# SM 41:0;O2

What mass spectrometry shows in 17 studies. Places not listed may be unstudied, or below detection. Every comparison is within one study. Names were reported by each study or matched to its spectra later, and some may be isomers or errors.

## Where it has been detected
blood plasma (Mus musculus)	2 studies
skeletal muscle (Danio rerio)	1 study
whole body (Haemonchus contortus)	1 study
subcutaneous adipose tissue (Homo sapiens)	1 study
visceral adipose tissue (Homo sapiens)	1 study
22Rv1 cells (Homo sapiens)	1 study
superior frontal white matter (Homo sapiens)	1 study
superior parietal white matter (Homo sapiens)	1 study
blood plasma (Homo sapiens)	1 study
HCT116 spheroids (Homo sapiens)	1 study
HT-29 spheroids (Homo sapiens)	1 study
HT-1080 cells (Homo sapiens)	1 study
brown adipose tissue (Mus musculus)	1 study
kidney (Mus musculus)	1 study
liver (Mus musculus)	1 study
small intestine (Mus musculus)	1 study
lung (Mus musculus)	1 study
lung (Mus musculus with Mycobacterium tuberculosis)	1 study
heart ventricle (Mus musculus)	1 study
bone marrow-derived macrophages (Mus musculus)	1 study
blood serum (Rattus norvegicus)	1 study
blood plasma (Rattus norvegicus)	1 study
hippocampus (Rattus norvegicus)	1 study
liver (Rattus norvegicus)	1 study

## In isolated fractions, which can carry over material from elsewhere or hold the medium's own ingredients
skeletal muscle, mitochondria (Homo sapiens)	1 study
kidney cortex, mitochondria (Rattus norvegicus)	1 study

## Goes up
alkylglycerol diet vs standard chow, in dilated cardiomyopathy, in blood plasma of 26-week-old female mice: 1.6× (n=7)
alkylglycerol diet vs standard chow, in non-transgenic mice, in blood plasma of 26-week-old female mice: 1.6× (n=11)
alkylglycerol diet vs standard chow, in dilated cardiomyopathy, in blood plasma of 26-week-old male mice: 2.3× (n=8)
LPS plus IFNγ vs untreated, in bone marrow-derived macrophages from mice: 2.3× (n=4)

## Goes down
streptozotocin-induced diabetes (16 weeks) vs non-diabetic vehicle, in blood plasma of adult male FVB/NJ mice: 1.9× (n=6)
obese vs lean, subcutaneous depot, in subcutaneous white adipose tissue pools from humans: 21× (n=3)
obese vs lean, visceral depot, in visceral white adipose tissue pools from humans: 5.8× (n=3)